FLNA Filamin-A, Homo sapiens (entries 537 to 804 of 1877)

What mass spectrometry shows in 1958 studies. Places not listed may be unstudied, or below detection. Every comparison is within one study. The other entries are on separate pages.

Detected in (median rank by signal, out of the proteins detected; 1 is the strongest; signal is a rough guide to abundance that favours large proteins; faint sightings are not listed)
* CaOV3 cells | rank 86 of 5000 (1 study)
* brain endothelial cells | rank 110 of 8500 (1 study)
* Capan-2 cells | rank 60 of 2400 (3 studies, 46 to 85)
* mature scar | rank 46 of 1400 (1 study)
* kidney endothelial cells | rank 110 of 8500 (1 study)
* pancreatic ductal adenocarcinoma xenograft (Homo sapiens with Mus musculus) | rank 65 of 2800 (1 study)
* A549-ACE2 cells (Homo sapiens with Severe acute respiratory syndrome-related coronavirus) | rank 93 of 5700 (1 study)
* LN-18 cells | rank 60 of 2300 (1 study)
* olfactory mucosa | rank 73 of 3300 (1 study)
* HGEK-16 gingival keratinocytes (Homo sapiens with Aggregatibacter aphrophilus) | rank 73 of 3300 (1 study)
* NCI-H23 cells | rank 94 of 5400 (2 studies, 89 to 98)
* HEK293A cells | rank 84 of 4400 (1 study)
* HaCaT cells | rank 60 of 2200 (10 studies, middle half 14 to 120)
* blood neutrophils | rank 75 of 3500 (10 studies, middle half 34 to 100)
* lung alveoli | rank 53 of 1700 (1 study)
* Huh7 cells | rank 100 of 6500 (14 studies, middle half 26 to 270)
* MCF10A cells | rank 76 of 3400 (11 studies, middle half 31 to 220)
* COR-L24 cells | rank 120 of 8500 (1 study)
* HGEK-16 gingival keratinocytes | rank 73 of 3100 (1 study)
* hESC-derived organoids | rank 110 of 7200 (1 study)
* HGEK-16 gingival keratinocytes (Homo sapiens with Aggregatibacter actinomycetemcomitans) | rank 78 of 3300 (1 study)
* lymphoma cell lines | rank 130 of 9100 (1 study)
* WM989-A6-G3 cells | rank 23 of 280 (1 study)
* lung fibroblasts on scaffold | rank 27 of 390 (1 study)
* SK-MEL-2 cells | rank 110 of 6600 (1 study)
* vertebra | rank 100 of 5700 (1 study)
* subcutaneous adipose tissue | rank 76 of 3100 (4 studies, 37 to 120)
* skin | rank 58 of 1800 (16 studies, middle half 26 to 81)
* HGEK-16 gingival keratinocytes (Homo sapiens with Aggregatibacter aphrophilus with Aggregatibacter actinomycetemcomitans) | rank 80 of 3300 (1 study)
* adipose-derived stem cells | rank 77 of 3100 (1 study)
* pancreatic islets | rank 95 of 4700 (3 studies, 26 to 550)
* arterial media | rank 36 of 670 (1 study)
* SK-HEP-1 cells | rank 84 of 3600 (1 study)
* bone marrow | rank 87 of 3800 (2 studies, 50 to 120)
* DU145 cells | rank 110 of 6200 (2 studies, 37 to 190)
* BEAS-2B cells | rank 71 of 2500 (3 studies, 43 to 240)
* cardiac endothelial cells | rank 130 of 8400 (1 study)
* induced hepatocytes | rank 110 of 5900 (1 study)
* MO3.13 cells | rank 62 of 1800 (4 studies, 15 to 140)
* PEO1 cells | rank 110 of 6300 (1 study)
* CCRF-CEM cells | rank 88 of 3600 (1 study)
* muscle-tendon tissue | rank 80 of 3000 (1 study)
* nasal epithelium ALI culture (Homo sapiens with Severe acute respiratory syndrome coronavirus 2) | rank 96 of 4300 (1 study)
* pluripotent stem cells | rank 110 of 5600 (1 study)
* pelvis | rank 110 of 5400 (1 study)
* IMR-90 cells | rank 130 of 7500 (1 study)
* intestine | rank 72 of 2400 (2 studies, 33 to 110)
* adipocytes | rank 91 of 3700 (2 studies, 7 to 180)
* HEK293 cells | rank 110 of 5500 (52 studies, middle half 44 to 280)
* epidermis of skin equivalent | rank 93 of 3700 (1 study)
* microglia | rank 130 of 7200 (1 study)
* bile duct | rank 82 of 2800 (2 studies, 32 to 130)
* OE33 cells | rank 100 of 4600 (2 studies, 40 to 170)
* platelet-rich fibrin | rank 21 of 180 (1 study)
* RD cells | rank 140 of 7700 (2 studies, 48 to 230)
* MSTO-211H spheroids | rank 30 of 360 (1 study)
* ALL-SIL cells | rank 91 of 3300 (1 study)
* colon cancer cells | rank 120 of 6100 (1 study)
* BT-474 cells | rank 120 of 5800 (4 studies, 21 to 280)
* kidney stone | rank 32 of 400 (1 study)
* H1299 cells | rank 140 of 7300 (3 studies, 82 to 220)
* BT12 cells | rank 78 of 2400 (1 study)
* olfactory neuroepithelial cells | rank 89 of 2900 (1 study)
* skin mast cells | rank 90 of 2900 (1 study)
* Flp-In T-REx 293 cells | rank 150 of 8300 (1 study)
* anterior lens capsule | rank 120 of 5500 (1 study)
* LNCaP AI cells | rank 140 of 6700 (1 study)
* KM12 cells | rank 130 of 5500 (2 studies, 97 to 160)
* 143B cells | rank 120 of 4500 (1 study)
* tumor interstitial fluid | rank 64 of 1400 (2 studies, 8 to 120)
* RH36 cells | rank 110 of 4300 (1 study)
* cortical organoids | rank 120 of 4800 (5 studies, 10 to 180)
* naive B cells | rank 100 of 3300 (2 studies, 20 to 180)
* medulloblastoma tumor | rank 160 of 8300 (1 study)
* P12-ICHIKAWA cells | rank 100 of 3300 (1 study)
* MIA PaCa-2 cells | rank 130 of 5000 (12 studies, middle half 42 to 320)
* skull | rank 120 of 4200 (2 studies, 97 to 140)
* endometrium | rank 120 of 4000 (1 study)
* sweat | rank 56 of 920 (2 studies, 48 to 64)
* QH cells | rank 110 of 3500 (1 study)
* low-grade serous ovarian cancer cells | rank 110 of 3400 (1 study)
* ovary | rank 110 of 3600 (2 studies, 95 to 130)
* melanoma | rank 170 of 7300 (3 studies, 21 to 190)
* TT cells | rank 180 of 8100 (1 study)
* epidermis | rank 76 of 1400 (6 studies, 26 to 200)
* HSC-6 cells | rank 110 of 3200 (1 study)
* PANC-1 cells | rank 95 of 2200 (9 studies, middle half 46 to 190)
* skull bone marrow | rank 130 of 4300 (1 study)
* KMS-34 cells | rank 140 of 4700 (1 study)
* nasal epithelium ALI culture | rank 130 of 4300 (1 study)
* midbrain organoids | rank 140 of 4400 (2 studies, 59 to 210)
* prefrontal cortex | rank 150 of 5100 (2 studies, 110 to 180)
* small airway | rank 100 of 2600 (1 study)
* AMO-1 cells | rank 130 of 3900 (2 studies, 28 to 230)
* OVCAR-8 cells | rank 160 of 6000 (3 studies, 13 to 320)
* skin tumor | rank 120 of 3500 (2 studies, 61 to 180)
* NCI-H2030 cells | rank 160 of 5600 (2 studies, 150 to 160)
* EGI-1 cells | rank 160 of 5800 (1 study)
* H1944 cells | rank 110 of 2700 (1 study)
* thyroid gland | rank 130 of 4000 (3 studies, 20 to 210)
* pancreatic cancer cells | rank 170 of 6300 (3 studies, 54 to 220)
* sonicate fluid | rank 91 of 1900 (2 studies, 22 to 160)
* ME-1 cells | rank 160 of 5800 (1 study)
* iPSC-derived neural stem cells | rank 82 of 1500 (1 study)
* brain organoids (Homo sapiens with Oropouche virus) | rank 150 of 5200 (1 study)
* NB1 cells | rank 200 of 8300 (2 studies, 16 to 380)
* A431 cells | rank 170 of 6200 (4 studies, 140 to 210)
* abdominal aorta | rank 53 of 600 (1 study)
* iPSC-derived neural stem cells (Homo sapiens with Dengue virus) | rank 84 of 1500 (1 study)
* alveolar type 2 epithelial cells | rank 110 of 2600 (1 study)
* interventricular septum | rank 160 of 5400 (1 study)
* skin dermal-epidermal junction | rank 67 of 920 (1 study)
* OVSAHO cells | rank 160 of 5000 (1 study)
* pelvis bone marrow | rank 160 of 5500 (1 study)
* esophagus | rank 120 of 2800 (6 studies, 16 to 440)
* pancreas | rank 110 of 2600 (7 studies, 43 to 880)
* melanoma tumor | rank 120 of 2700 (1 study)
* aortic valve | rank 140 of 3800 (1 study)
* intervertebral disc (Homo sapiens with Mycobacterium tuberculosis) | rank 86 of 1400 (1 study)
* T-REx-293 cells | rank 200 of 7100 (2 studies, 28 to 360)
* gingival epithelial cells | rank 79 of 1100 (1 study)
* THP-1 cells | rank 190 of 6100 (8 studies, middle half 44 to 340)
* iPSC-derived cardiomyocyte differentiation culture | rank 160 of 4400 (1 study)
* tonsil | rank 140 of 3600 (2 studies, 120 to 170)
* HPB-ALL cells | rank 140 of 3200 (1 study)
* patient-derived glioblastoma cells | rank 160 of 4100 (1 study)
* iPSC-derived cardiomyocytes | rank 170 of 4600 (8 studies, middle half 140 to 230)
* gastric tumor tissue immune cells | rank 99 of 1600 (1 study)
* adipose tissue mast cells | rank 140 of 3000 (1 study)
* KM12C cells | rank 200 of 6800 (1 study)
* liver spheroids | rank 150 of 3700 (2 studies, 44 to 260)
* kidney tubules | rank 180 of 5000 (1 study)
* transplanted colon organoids | rank 170 of 4700 (1 study)
* peritoneum | rank 46 of 320 (1 study)
* SCC-25 cells | rank 150 of 3300 (1 study)
* trophectoderm-like cells | rank 240 of 8600 (1 study)
* A375R cells | rank 200 of 5600 (1 study)
* colorectal adenoma | rank 190 of 5200 (2 studies, 150 to 240)
* gingival crevicular fluid | rank 79 of 880 (1 study)
* vertebra bone marrow | rank 200 of 5400 (1 study)
* saliva (microbial community with Homo sapiens) | rank 94 of 1200 (2 studies, 42 to 150)
* Kasumi-1 cells | rank 180 of 4500 (3 studies, 150 to 440)
* HEK293 Flp-In cells | rank 250 of 8400 (1 study)
* kidney cortex | rank 150 of 3100 (3 studies, 11 to 1100)
* NT2 cells | rank 210 of 6100 (2 studies, 160 to 260)
* patient-derived tumoroids | rank 220 of 6600 (1 study)
* HEL cells | rank 200 of 5500 (1 study)
* OMM2.5 cells | rank 160 of 3400 (1 study)
* KM12SM cells | rank 220 of 6700 (1 study)
* QBI-293 cells | rank 230 of 7000 (1 study)
* pancreatic β-like cell spheroids | rank 130 of 2400 (1 study)
* amnion | rank 130 of 2100 (1 study)
* SH-SY5Y cells | rank 230 of 7100 (16 studies, middle half 110 to 360)
* ES-2 cells | rank 190 of 4800 (1 study)
* HepG2 cells | rank 210 of 5800 (21 studies, middle half 100 to 430)
* lymph node | rank 120 of 2000 (1 study)
* Mast97 cells | rank 260 of 8700 (1 study)
* articular chondrocytes | rank 180 of 4000 (2 studies, 13 to 340)
* MKN cells | rank 140 of 2200 (1 study)
* H460 cells | rank 200 of 4800 (2 studies, 88 to 310)
* B cells | rank 160 of 2900 (3 studies, 11 to 280)
* chorionic villi | rank 81 of 770 (1 study)
* Caki-1 cells | rank 140 of 2200 (3 studies, 19 to 1200)
* hippocampus | rank 190 of 4200 (3 studies, 130 to 560)
* LS174T cells | rank 200 of 4700 (2 studies, 46 to 360)
* iPSC-derived macrophages | rank 200 of 4500 (4 studies, 4 to 240)
* SK-MEL-239 cells | rank 210 of 4700 (1 study)
* iPSC-derived neural stem cells (Homo sapiens with Zika virus) | rank 120 of 1500 (1 study)
* leukemic stem/progenitor cells | rank 270 of 7800 (1 study)
* colorectal cancer organoids | rank 210 of 4600 (4 studies, 30 to 420)
* HEK293T cells | rank 210 of 4700 (50 studies, middle half 54 to 380)
* heart left ventricle | rank 200 of 4000 (4 studies, 87 to 450)
* AML cells | rank 240 of 5800 (4 studies, 19 to 480)
* cerebral arteries | rank 65 of 430 (1 study)
* epidermal keratinocytes | rank 170 of 2900 (3 studies, 100 to 260)
* Huh1 cells | rank 240 of 5900 (2 studies, 30 to 460)
* gingiva | rank 120 of 1400 (1 study)
* lens | rank 95 of 880 (2 studies, 92 to 98)
* iPSC-derived midbrain progenitor cells | rank 260 of 6700 (1 study)
* RT-112 cells | rank 160 of 2600 (2 studies, 15 to 310)
* gingival crevicular fluid (Homo sapiens with microbial community) | rank 160 of 2500 (1 study)
* Jurkat cells | rank 230 of 5000 (20 studies, middle half 80 to 330)
* Huh7 cells (Homo sapiens with Zika virus) | rank 140 of 1800 (1 study)
* hematopoietic stem cells | rank 190 of 3500 (1 study)
* blood | rank 100 of 950 (3 studies, 74 to 120)
* iPSC-derived skeletal muscle cells | rank 110 of 1200 (1 study)
* vertebral bone marrow | rank 91 of 760 (1 study)
* Merkel cell carcinoma xenograft tumor (Homo sapiens with Mus musculus) | rank 340 of 11000 (1 study)
* Flp-In 293 cells | rank 290 of 7700 (1 study)
* brain | rank 240 of 5100 (3 studies, 95 to 690)
* OV81.2 cells | rank 290 of 7200 (1 study)
* kidney organoids | rank 210 of 3800 (2 studies, 200 to 220)
* MV4-11 cells | rank 270 of 6300 (6 studies, 15 to 350)
* K562 cells | rank 260 of 5900 (24 studies, middle half 66 to 340)
* myocardium | rank 180 of 2800 (1 study)
* HMEC-1 cells | rank 200 of 3300 (1 study)
* MelJuSo cells | rank 250 of 5000 (2 studies, 18 to 480)
* CuFi-5 cells | rank 210 of 3700 (1 study)
* RERF-LC-KJ cells | rank 200 of 3300 (1 study)
* MOLM-13 cells | rank 250 of 4800 (4 studies, 16 to 440)
* CA1 region of hippocampus | rank 260 of 5300 (1 study)
* SK-N-BE(2) cells | rank 290 of 6600 (2 studies, 84 to 500)
* LNCaP cells | rank 230 of 4000 (7 studies, 17 to 1400)
* teratoma | rank 210 of 3400 (1 study)
* duodenum | rank 130 of 1300 (2 studies, 85 to 180)
* SEM cells | rank 330 of 8100 (1 study)
* A2780 cells | rank 290 of 6100 (4 studies, 74 to 360)
* HK-2 cells | rank 250 of 4600 (2 studies, 180 to 330)
* endometrial organoids | rank 120 of 1100 (1 study)
* prostate cancer cells | rank 250 of 4500 (4 studies, 41 to 830)
* MEG-01 cells | rank 320 of 7300 (2 studies, 190 to 450)
* bronchoalveolar lavage fluid | rank 160 of 1800 (5 studies, 58 to 180)
* left ventricle | rank 280 of 5000 (5 studies, 85 to 460)
* high-grade glioma | rank 230 of 3500 (2 studies, 160 to 300)
* rectal cancer | rank 250 of 4000 (1 study)
* 3D intestinal model | rank 130 of 1100 (1 study)
* thyroid | rank 180 of 1900 (3 studies, 20 to 210)
* HT-29 cells | rank 340 of 7100 (6 studies, 39 to 1100)
* HCT-15 cells | rank 310 of 5900 (2 studies, 200 to 420)
* maternal-fetal contact region | rank 140 of 1200 (1 study)
* colon organoids | rank 240 of 3300 (3 studies, 13 to 400)
* vestibular schwannoma | rank 97 of 530 (1 study)
* VL-17A cells | rank 330 of 6100 (1 study)
* RPMI-8226 cells | rank 290 of 4900 (3 studies, 140 to 880)
* MNT-1 cells | rank 320 of 5800 (2 studies, 72 to 570)
* MM.1S cells | rank 320 of 5600 (8 studies, middle half 74 to 640)
* wound fluid | rank 120 of 750 (1 study)
* motor cortex | rank 240 of 3000 (1 study)
* articular cartilage | rank 270 of 3800 (2 studies, 240 to 300)
* cartilage | rank 110 of 620 (1 study)
* nasal secretions | rank 160 of 1400 (1 study)
* trigeminal ganglion | rank 210 of 2300 (1 study)
* stem cell-derived islets | rank 300 of 4700 (1 study)
* Huh7 cells (Homo sapiens with Poliovirus) | rank 190 of 1800 (1 study)
* LGG275 astrocytoma cells | rank 330 of 5300 (1 study)
* MDA-MB-415 cells | rank 290 of 4000 (1 study)
* MUTZ-3 cells | rank 290 of 4200 (1 study)
* 3D intestinal model (Homo sapiens with Entamoeba histolytica) | rank 160 of 1200 (1 study)
* exocrine pancreas | rank 360 of 5800 (2 studies, 270 to 440)
* embryo | rank 160 of 1200 (1 study)
* retina | rank 300 of 4100 (2 studies, 220 to 390)
* Huh7 xenograft tumor (Homo sapiens with Mus musculus) | rank 320 of 4400 (1 study)
* JeKo-1 cells | rank 360 of 5500 (1 study)
* cardiac microtissue | rank 280 of 3300 (1 study)
* telencephalic organoids | rank 370 of 5900 (1 study)
* LP-1 cells | rank 440 of 8100 (1 study)
* pheochromocytoma cells | rank 290 of 3600 (1 study)
* dorsal subventricular zone | rank 140 of 770 (1 study)
* liver | rank 340 of 4700 (20 studies, middle half 140 to 700)
* sputum | rank 190 of 1400 (4 studies, 11 to 270)
* BE(2)-C cells | rank 370 of 5400 (2 studies, 290 to 450)
* placenta | rank 200 of 1600 (3 studies, 25 to 230)
* HEK293T cells (Homo sapiens with Severe acute respiratory syndrome coronavirus 2) | rank 360 of 5200 (1 study)
* T-ALL cells | rank 350 of 4800 (2 studies, 28 to 670)
* MAST109 cells | rank 470 of 8700 (1 study)
* frontal lobe | rank 280 of 3000 (1 study)
* NLF cells | rank 310 of 3600 (1 study)
* exhaled breath condensate | rank 87 of 270 (1 study)
* iPSC-derived cortical neurons | rank 390 of 5500 (2 studies, 200 to 580)
* peripheral nerve | rank 110 of 450 (1 study)
* surgical drain fluid | rank 220 of 1700 (1 study)
* ventricular zone | rank 280 of 2600 (1 study)
* HD-MB03 cells | rank 360 of 4300 (2 studies, 190 to 520)
* lateral ganglionic eminence | rank 150 of 770 (1 study)
* cancer-associated fibroblasts | rank 440 of 6700 (2 studies, 30 to 860)
* iPSC-derived neurons | rank 450 of 6800 (6 studies, 170 to 1900)
* frontal cortex | rank 310 of 3300 (5 studies, 170 to 1200)
* CD8+ T cell clones | rank 290 of 2800 (1 study)